**Metabolites of the plankton community at 6.0 m depth in a freshwater quarry lake during a winter Planktothrix rubescens bloom**

Water from 6.0 m depth in a small, cold, stratified quarry lake in Tennessee was filtered in winter during a bloom of the pink cyanobacterium Planktothrix rubescens, which thrives in dim light and produces microcystins. Material retained on 0.2 µm filters was extracted with cold organic solvent and profiled by untargeted liquid chromatography–mass spectrometry in negative ion mode. Because the sample is a whole plankton community, metabolites may derive from the cyanobacterium or from co-occurring microbes.

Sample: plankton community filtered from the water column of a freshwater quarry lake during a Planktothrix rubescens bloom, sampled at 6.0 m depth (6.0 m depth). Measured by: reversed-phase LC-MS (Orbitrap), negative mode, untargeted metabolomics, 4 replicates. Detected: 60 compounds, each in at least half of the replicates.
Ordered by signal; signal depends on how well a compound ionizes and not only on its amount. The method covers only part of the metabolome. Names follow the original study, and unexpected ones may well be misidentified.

1. Lactic acid
2. Pyruvic acid
3. Glutamic acid
4. 2-Oxoglutaric acid
5. Aspartic acid
6. Glycine
7. 2-Isopropylmalic acid
8. Inosine
9. Leucine or Isoleucine
10. N-Acetylglutamic acid
11. Valine or Betaine
12. Gluconic acid
13. Homoserine or Threonine
14. Alanine or Sarcosine
15. Phenylalanine
16. Glutathione disulfide
17. Uracil
18. Hexose phosphate
19. Tyrosine
20. Trehalose or Sucrose
21. Ornithine
22. Arginine
23. Tryptophan
24. Uridine
25. Glutamine
26. AMP or dGMP
27. Xanthine
28. ADP
29. Orotic acid
30. 2-Dehydro-gluconic acid
31. Citrulline
32. Fructose 1,6-bisphosphate
33. UMP
34. 3-Phosphoglyceric acid
35. Lysine
36. Taurine
37. ATP
38. Guanosine
39. UDP-N-acetylglucosamine
40. Xanthosine monophosphate
41. N-Carbamoylaspartic acid
42. CMP
43. Guanine
44. Uric acid
45. Phosphoenolpyruvic acid
46. Adenosine
47. Thymidine
48. UDP-glucose
49. Methionine
50. Cytidine
51. UDP-glucuronic acid
52. Ophthalmic acid
53. Dihydroxyacetone phosphate
54. NADP+
55. Allantoin
56. dTMP
57. dCMP
58. GMP
59. IMP
60. GDP

Lactic acid and pyruvic acid lead the list, followed by glutamic acid and 2-oxoglutaric acid, the carbon–nitrogen junction where cyanobacteria assimilate ammonium. Arginine-pathway intermediates (N-acetylglutamic acid, ornithine, citrulline), pyrimidine precursors (orotic acid, N-carbamoylaspartic acid) and uracil are present. Isobaric pairs such as homoserine or threonine and alanine or sarcosine are not resolved.